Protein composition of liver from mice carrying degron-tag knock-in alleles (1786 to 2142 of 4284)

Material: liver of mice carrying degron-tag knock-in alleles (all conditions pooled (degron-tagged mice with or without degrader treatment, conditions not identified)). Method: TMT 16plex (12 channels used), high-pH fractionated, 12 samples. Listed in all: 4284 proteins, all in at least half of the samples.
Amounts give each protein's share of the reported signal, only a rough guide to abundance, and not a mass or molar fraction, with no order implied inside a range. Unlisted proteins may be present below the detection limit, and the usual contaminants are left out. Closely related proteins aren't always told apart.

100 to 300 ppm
Anxa1 (Annexin A1)
Atp2b1 (Plasma membrane calcium-transporting ATPase 1)
Ces2c (Acylcarnitine hydrolase)
Csnk2b (Casein kinase II subunit beta)
Dad1 (Dolichyl-diphosphooligosaccharide--protein glycosyltransferase subunit DAD1)
Dsg2 (Desmoglein-2)
Emc7 (Endoplasmic reticulum membrane protein complex subunit 7)
Fxr1 (RNA-binding protein FXR1)
Gns (N-acetylglucosamine-6-sulfatase)
H3-3a/H3-5/H3c1 (Histone H3.3)
Hdhd5 (Haloacid dehalogenase-like hydrolase domain-containing 5)
Hsd3b7 (3 beta-hydroxysteroid dehydrogenase type 7)
Insr (Insulin receptor)
Mesd (LRP chaperone MESD)
Nhlrc2 (NHL repeat-containing protein 2)
Nsun2 (RNA cytosine C(5)-methyltransferase NSUN2)
Nucks1 (Nuclear ubiquitous casein and cyclin-dependent kinase substrate 1)
Nup155 (Nuclear pore complex protein Nup155)
Palld (Palladin)
Pgm2 (Phosphopentomutase)
Poldip2 (Polymerase delta-interacting protein 2)
Ppp6r3 (Serine/threonine-protein phosphatase 6 regulatory subunit 3)
Prrc2c (Protein PRRC2C)
Rai14 (Ankycorbin)
Rbbp9 (Serine hydrolase RBBP9)
Rdh16f2 (Cis-retinol/3alpha hydroxysterol short-chain dehydrogenase-like protein)
Stim1 (Stromal interaction molecule 1)
Ubfd1 (Ubiquitin domain-containing protein UBFD1)
Vta1 (Vacuolar protein sorting-associated protein VTA1 homolog)

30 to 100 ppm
Aarsd1 (Alanyl-tRNA editing protein Aarsd1)
Abca8b (ABC-type organic anion transporter ABCA8B)
Abcb4 (Phosphatidylcholine translocator ABCB4)
Abcc3 (ATP-binding cassette sub-family C member 3)
Acot4 (Peroxisomal succinyl-coenzyme A thioesterase)
Acox3 (Peroxisomal acyl-coenzyme A oxidase 3)
Adpgk (ADP-dependent glucokinase)
Afg3l1 (Mitochondrial inner membrane m-AAA protease component AFG3L1)
Afm (Afamin)
Afmid (Kynurenine formamidase)
Agpat3 (1-acyl-sn-glycerol-3-phosphate acyltransferase gamma)
Aimp2 (Aminoacyl tRNA synthase complex-interacting multifunctional protein 2)
Akap8 (A-kinase anchor protein 8)
Alg2 (Alpha-1,3/1,6-mannosyltransferase ALG2)
Anp32e (Acidic leucine-rich nuclear phosphoprotein 32 family member E)
Ap1g1 (AP-1 complex subunit gamma-1)
Ap2s1 (AP-2 complex subunit sigma)
Ap3b1 (AP-3 complex subunit beta-1)
Ap3m1 (AP-3 complex subunit mu-1)
Apoc3 (Apolipoprotein C-III)
Apoo (MICOS complex subunit Mic26)
Aprt (Adenine phosphoribosyltransferase)
Arf5 (ADP-ribosylation factor 5)
Arf6 (ADP-ribosylation factor 6)
Arfgap2 (ADP-ribosylation factor GTPase-activating protein 2)
Arfgef2 (Brefeldin A-inhibited guanine nucleotide-exchange protein 2)
Arl1 (ADP-ribosylation factor-like protein 1)
Armt1 (Damage-control phosphatase ARMT1)
Arpc4 (Actin-related protein 2/3 complex subunit 4)
Atp6v0a1 (V-type proton ATPase 116 kDa subunit a 1)
Atp6v1h (V-type proton ATPase subunit H)
Atxn2 (Ataxin-2)
Baiap2 (BAR/IMD domain-containing adapter protein 2)
Bclaf1 (Bcl-2-associated transcription factor 1)
Bpgm (Bisphosphoglycerate mutase)
Bst2 (Bone marrow stromal antigen 2)
Btf3l4 (Transcription factor BTF3 homolog 4)
Bud31 (Protein BUD31 homolog)
C8a (Complement component C8 alpha chain)
Capza1 (F-actin-capping protein subunit alpha-1)
Cask (Peripheral plasma membrane protein CASK)
Ccs (Copper chaperone for superoxide dismutase)
Cd302 (CD302 antigen)
Cd38 (ADP-ribosyl cyclase/cyclic ADP-ribose hydrolase 1)
Ceacam1 (Cell adhesion molecule CEACAM1)
Chchd10 (Coiled-coil-helix-coiled-coil-helix domain containing 10)
Chd4 (Chromodomain-helicase-DNA-binding protein 4)
Clcc1 (Chloride channel CLIC-like protein 1)
Clmn (Calmin)
Cmpk2 (UMP-CMP kinase 2, mitochondrial)
Cnpy3 (Protein canopy homolog 3)
Col4a2 (Collagen alpha-2(IV) chain)
Colgalt1 (Procollagen galactosyltransferase 1)
Cops5 (COP9 signalosome complex subunit 5)
Coq3 (Ubiquinone biosynthesis O-methyltransferase, mitochondrial)
Coq6 (Ubiquinone biosynthesis monooxygenase COQ6, mitochondrial)
Coq7 (NADPH-dependent 3-demethoxyubiquinone 3-hydroxylase, mitochondrial)
Cotl1 (Coactosin-like protein)
Cox7a2 (Cytochrome c oxidase subunit 7A2, mitochondrial)
Cpn2 (Carboxypeptidase N subunit 2)
Cpsf6 (Cleavage and polyadenylation specificity factor subunit 6)
Cr1l (Complement component receptor 1-like protein)
Creg1 (Protein CREG1)
Cryl1 (Lambda-crystallin homolog)
Csnk1a1 (Casein kinase I isoform alpha)
Csrp1 (Cysteine and glycine-rich protein 1)
Ctsc (Dipeptidyl peptidase 1)
Cyp17a1 (Steroid 17-alpha-hydroxylase/17,20 lyase)
Cyp39a1 (24-hydroxycholesterol 7-alpha-hydroxylase)
Cyp4a14 (Cytochrome P450 4A14)
Dab2 (Disabled homolog 2)
Dapk1 (Death-associated protein kinase 1)
Dcn (Decorin)
Ddx19b (RNA helicase)
Ddx23 (RNA helicase)
Ddx42 (ATP-dependent RNA helicase DDX42)
Ddx46 (Probable ATP-dependent RNA helicase DDX46)
Denr (Density-regulated protein)
Dhrs3 (Short-chain dehydrogenase/reductase 3)
Dnah12 (Dynein axonemal heavy chain 12)
Dnajc25 (DnaJ homolog subfamily C member 25)
Dnajc7 (DnaJ homolog subfamily C member 7)
Dnase2 (Deoxyribonuclease-2-alpha)
Dynlrb1 (Dynein light chain roadblock-type 1)
Ears2 (Nondiscriminating glutamyl-tRNA synthetase EARS2, mitochondrial)
Efhd2 (EF-hand domain-containing protein D2)
Eif1a (Eukaryotic translation initiation factor 1A)
Eif2b4 (Translation initiation factor eIF2B subunit delta)
Eif3k (Eukaryotic translation initiation factor 3 subunit K)
Eif3m (Eukaryotic translation initiation factor 3 subunit M)
Elac2 (Zinc phosphodiesterase ELAC protein 2)
Eloc (Elongin-C)
Emc2 (ER membrane protein complex subunit 2)
Emc3 (ER membrane protein complex subunit 3)
Emc4 (ER membrane protein complex subunit 4)
Endog (Endonuclease G, mitochondrial)
Epn1 (Epsin-1)
Eps15l1 (Epidermal growth factor receptor substrate 15-like 1)
Ero1a (ERO1-like protein alpha)
Esyt2 (Extended synaptotagmin-2)
Faf2 (FAS-associated factor 2)
Fam234a (Protein FAM234A)
Fcgrt (IgG receptor FcRn large subunit p51)
Fhl1 (Four and a half LIM domains protein 1)
Fkbp11 (Peptidyl-prolyl cis-trans isomerase FKBP11)
Fkbp5 (Peptidyl-prolyl cis-trans isomerase FKBP5)
Fkbp8 (Peptidyl-prolyl cis-trans isomerase FKBP8)
Fubp3 (Far upstream element (FUSE) binding protein 3)
Galt (Galactose-1-phosphate uridylyltransferase)
Gar1 (H/ACA ribonucleoprotein complex subunit 1)
Gatm (Glycine amidinotransferase, mitochondrial)
Gbf1 (Golgi-specific brefeldin A-resistance guanine nucleotide exchange factor 1)
Gbp6 (Guanylate-binding protein 6)
Get3 (ATPase GET3)
Gfus (GDP-L-fucose synthase)
Gga1 (ADP-ribosylation factor-binding protein GGA1)
Ggact (Gamma-glutamylaminecyclotransferase)
Gimap4 (GTPase IMAP family member 4)
Gnas (Guanine nucleotide-binding protein G(s) subunit alpha isoforms XLas)
Golim4 (Golgi integral membrane protein 4)
Gpld1 (Phosphatidylinositol-glycan-specific phospholipase D)
Gps1 (COP9 signalosome complex subunit 1)
Grb2 (Growth factor receptor-bound protein 2)
Gripap1 (GRIP1-associated protein 1)
Grsf1 (G-rich sequence factor 1)
H1-1 (Histone H1.1)
H1-2 (Histone H1.2)
H2-Q10 (H-2 class I histocompatibility antigen, Q10 alpha chain)
Hdac1 (Histone deacetylase 1)
Hip1r (Huntingtin-interacting protein 1-related protein)
Hmbs (Porphobilinogen deaminase)
Hnrnpdl (Heterogeneous nuclear ribonucleoprotein D-like)
Hnrnpll (Heterogeneous nuclear ribonucleoprotein L-like)
Hspa13 (Heat shock 70 kDa protein 13)
Hspa14 (Heat shock 70 kDa protein 14)
Iba57 (Iron-sulfur cluster assembly factor IBA57, mitochondrial)
Icam1 (Intercellular adhesion molecule 1)
Ifih1 (Interferon-induced helicase C domain-containing protein 1)
Igf2r (Cation-independent mannose-6-phosphate receptor)
Iqgap1 (Ras GTPase-activating-like protein IQGAP1)
Iscu (Iron-sulfur cluster assembly enzyme ISCU)
Kgd4 (Alpha-ketoglutarate dehydrogenase component 4)
Kiaa1671 (Uncharacterized protein KIAA1671)
Klc4 (Kinesin light chain 4)
Kpna3 (Importin subunit alpha-4)
Ktn1 (Kinectin)
L3hypdh (Trans-L-3-hydroxyproline dehydratase)
Lbr (Delta(14)-sterol reductase LBR)
Lhpp (Phospholysine phosphohistidine inorganic pyrophosphate phosphatase)
Lims1 (LIM and senescent cell antigen-like-containing domain protein 1)
Lpcat3 (Lysophospholipid acyltransferase 5)
Lpin1 (Phosphatidate phosphatase LPIN1)
Lpp (Lipoma-preferred partner homolog)
Lrba (Lipopolysaccharide-responsive and beige-like anchor protein)
Ltf (Lactotransferrin)
Lyplal1 (Lysophospholipase-like protein 1)
Macrod1 (ADP-ribose glycohydrolase MACROD1)
Magt1 (Dolichyl-diphosphooligosaccharide--protein glycosyltransferase subunit MAGT1)
Mavs (Mitochondrial antiviral-signaling protein)
Mfn1 (Mitofusin-1)
Micos13 (MICOS complex subunit MIC13)
Mipep (Mitochondrial intermediate peptidase)
Mmaa (Methylmalonic aciduria type A homolog, mitochondrial)
Mmab (Corrinoid adenosyltransferase MMAB)
Mocos (Molybdenum cofactor sulfurase)
Mpi (Mannose-6-phosphate isomerase)
Mprip (Myosin phosphatase Rho-interacting protein)
Mrpl11 (Large ribosomal subunit protein uL11m)
Mrpl3 (Large ribosomal subunit protein uL3m)
Mrpl37 (Large ribosomal subunit protein mL37)
Mrpl39 (Large ribosomal subunit protein mL39)
Mrpl53 (Large ribosomal subunit protein mL53)
Mrps16 (Small ribosomal subunit protein bS16m)
Mrps26 (Small ribosomal subunit protein mS26)
Mrps6 (Small ribosomal subunit protein bS6m)
Mt1 (Metallothionein-1)
Mt2 (Metallothionein-2)
Mtfr1l (Mitochondrial fission regulator 1-like)
Mthfd1l (Monofunctional C1-tetrahydrofolate synthase, mitochondrial)
Mylk (Myosin light chain kinase, smooth muscle)
Nadsyn1 (Glutamine-dependent NAD(+) synthetase)
Naga (Alpha-N-acetylgalactosaminidase)
Nat2 (Arylamine N-acetyltransferase 2)
Nat8f1 (N-acetyltransferase 8F1)
Ndufaf2 (NADH dehydrogenase [ubiquinone] 1 alpha subcomplex assembly factor 2)
Ndufb3 (NADH dehydrogenase [ubiquinone] 1 beta subcomplex subunit 3)
Ndufs5 (NADH dehydrogenase [ubiquinone] iron-sulfur protein 5)
Ndufs8 (NADH dehydrogenase [ubiquinone] iron-sulfur protein 8, mitochondrial)
Nedd8 (Ubiquitin-like protein NEDD8)
Nfu1 (NFU1 iron-sulfur cluster scaffold homolog, mitochondrial)
Nipsnap2 (Protein NipSnap homolog 2)
Nptn (Neuroplastin)
Nudcd1 (NudC domain-containing protein 1)
Nudt16 (U8 snoRNA-decapping enzyme)
Nudt21 (Cleavage and polyadenylation specificity factor subunit 5)
Nup62 (Nuclear pore glycoprotein p62)
Nup93 (Nuclear pore complex protein Nup93)
Nup98 (Nuclear pore complex protein Nup98-Nup96)
Os9 (Protein OS-9)
Osbpl8 (Oxysterol-binding protein-related protein 8)
Otub1 (Ubiquitin thioesterase OTUB1)
Oxr1 (Oxidation resistance protein 1)
Pam16 (Mitochondrial import inner membrane translocase subunit TIM16)
Pcbd2 (Pterin-4-alpha-carbinolamine dehydratase 2)
Pcdh1 (Protocadherin 1)
Pdk1 ([Pyruvate dehydrogenase (acetyl-transferring)] kinase isozyme 1, mitochondrial)
Pds5b (Sister chromatid cohesion protein PDS5 homolog B)
Pepd (Xaa-Pro dipeptidase)
Pgam5 (Serine/threonine-protein phosphatase PGAM5, mitochondrial)
Phkb (Phosphorylase b kinase regulatory subunit beta)
Pik3ap1 (Phosphoinositide 3-kinase adapter protein 1)
Pik3r4 (Phosphoinositide 3-kinase regulatory subunit 4)
Pla2g12b (Group XIIB secretory phospholipase A2-like protein)
Pml (Protein PML)
Pmvk (Phosphomevalonate kinase)
Pnn (Pinin)
Ppm1g (Protein phosphatase 1G)
Ppp1cb (Serine/threonine-protein phosphatase PP1-beta catalytic subunit)
Ppp6c (Serine/threonine-protein phosphatase 6 catalytic subunit)
Prkacb/Prkaca (cAMP-dependent protein kinase catalytic subunit beta)
Proc (Vitamin K-dependent protein C)
Psmf1 (Proteasome inhibitor PI31 subunit)
Psmg1 (Proteasome assembly chaperone 1)
Purb (Transcriptional regulator protein Pur-beta)
Pxmp2 (Peroxisomal membrane protein 2)
Pycr3 (Pyrroline-5-carboxylate reductase 3)
Q8VE95 (UPF0598 protein C8orf82 homolog)
QNG1 (Queuosine 5'-phosphate N-glycosylase/hydrolase)
Rab5a (Ras-related protein Rab-5A)
Raly (RNA-binding protein Raly)
Rbm39 (RNA-binding protein 39)
Rbm47 (RNA-binding protein 47)
Rbm8a (RNA-binding protein 8A)
Rcc1 (Regulator of chromosome condensation)
Rdh1 (Retinol dehydrogenase 1 (All trans))
Rer1 (Protein RER1)
Rhot2 (Mitochondrial Rho GTPase 2)
Rnf213 (E3 ubiquitin-protein ligase RNF213)
Rock1 (Rho-associated protein kinase 1)
Rps20 (Small ribosomal subunit protein uS10)
Rps28 (Small ribosomal subunit protein eS28)
Rsu1 (Ras suppressor protein 1)
Rtn4 (Reticulon-4)
S100a1 (Protein S100-A1)
S100a13 (Protein S100-A13)
S100a9 (Protein S100-A9)
Saa2 (Serum amyloid A-2 protein)
Sae1 (SUMO-activating enzyme subunit 1)
Sap18 (Histone deacetylase complex subunit SAP18)
Sart1 (U4/U6.U5 tri-snRNP-associated protein 1)
Scd1/Scd2/Scd3 (Acyl-CoA desaturase 1)
Sco1 (Protein SCO1 homolog, mitochondrial)
Sdhc (Succinate dehydrogenase cytochrome b560 subunit, mitochondrial)
Sdsl (Serine dehydratase-like)
Sec23b (Protein transport protein Sec23B)
Serpina1b (Alpha-1-antitrypsin 1-2)
Serpina1e (Alpha-1-antitrypsin 1-5)
Sgk2 (Serine/threonine-protein kinase Sgk2)
Sirt5 (NAD-dependent protein deacylase sirtuin-5, mitochondrial)
Skic8 (Superkiller complex protein 8)
Slc25a21 (Mitochondrial 2-oxodicarboxylate carrier)
Slc25a25 (Mitochondrial adenyl nucleotide antiporter SLC25A25)
Slc25a42 (Mitochondrial coenzyme A transporter SLC25A42)
Slc39a7 (Zinc transporter SLC39A7)
Slc4a1 (Band 3 anion transport protein)
Slc4a4 (Electrogenic sodium bicarbonate cotransporter 1)
Snrnp70 (U1 small nuclear ribonucleoprotein 70 kDa)
Snrpc (U1 small nuclear ribonucleoprotein C)
Snrpd2 (Small nuclear ribonucleoprotein Sm D2)
Snw1 (SNW domain-containing protein 1)
Snx12 (Sorting nexin-12)
Son (Protein SON)
Sorbs1 (Sorbin and SH3 domain-containing protein 1)
Sorbs3 (Vinexin)
Spcs2 (Signal peptidase complex subunit 2)
Sptbn5 (Spectrin beta, non-erythrocytic 5)
Srpra (Signal recognition particle receptor subunit alpha)
Srprb (Signal recognition particle receptor subunit beta)
Srrm1 (Serine/arginine repetitive matrix protein 1)
Srsf2 (Serine/arginine-rich splicing factor 2)
Ssbp1 (Single-stranded DNA-binding protein, mitochondrial)
Stard5 (StAR-related lipid transfer protein 5)
Stoml2 (Stomatin-like protein 2, mitochondrial)
Sts (Steryl-sulfatase)
Sub1 (Activated RNA polymerase II transcriptional coactivator p15)
Sugct (Succinyl-CoA:glutarate CoA-transferase)
Sult1b1 (Sulfotransferase 1B1)
Supt5h (Transcription elongation factor SPT5)
Tagln (Transgelin)
Tgfbi (Transforming growth factor-beta-induced protein ig-h3)
Tha1 (L-threonine aldolase)
Them4 (Acyl-coenzyme A thioesterase THEM4)
Thop1 (Thimet oligopeptidase)
Thyn1 (Thymocyte nuclear protein 1)
Tial1/Tia1 (Nucleolysin TIAR)
Timm17b (Mitochondrial import inner membrane translocase subunit Tim17-B)
Tmem256 (Transmembrane protein 256)
Tmlhe (Trimethyllysine dioxygenase, mitochondrial)
Tmpo (Lamina-associated polypeptide 2, isoforms alpha/zeta)
Tnks1bp1 (182 kDa tankyrase-1-binding protein)
Tns1 (Tensin-1)
Tnxb (Tenascin XB)
Trappc11 (Trafficking protein particle complex subunit 11)
Ttll12 (Tubulin--tyrosine ligase-like protein 12)
Ttn (Titin)
Txndc17 (Thioredoxin domain-containing protein 17)
Uba2 (SUMO-activating enzyme subunit 2)
Ube2h (Ubiquitin-conjugating enzyme E2 H)
Ube2k (Ubiquitin-conjugating enzyme E2 K)
Ube2m (NEDD8-conjugating enzyme Ubc12)
Ubtf (Nucleolar transcription factor 1)
Ubxn4 (UBX domain-containing protein 4)
Ufd1 (Ubiquitin recognition factor in ER-associated degradation protein 1)
Ufm1 (Ubiquitin-fold modifier 1)
Uqcrq (Cytochrome b-c1 complex subunit 8)
Usp24 (Ubiquitin carboxyl-terminal hydrolase 24)
Usp4 (Ubiquitin carboxyl-terminal hydrolase 4)
Usp47 (Ubiquitin carboxyl-terminal hydrolase 47)
Vac14 (Protein VAC14 homolog)
Vps26b (Vacuolar protein sorting-associated protein 26B)
Wbp11 (WW domain-binding protein 11)
Xpnpep1 (Xaa-Pro aminopeptidase 1)
Xpo1 (Exportin-1)
Xpo7 (Exportin-7)
Xrcc6 (X-ray repair cross-complementing protein 6)
Yars2 (Tyrosine--tRNA ligase, mitochondrial)
Yes1 (Tyrosine-protein kinase Yes)
Yme1l1 (ATP-dependent zinc metalloprotease YME1L1)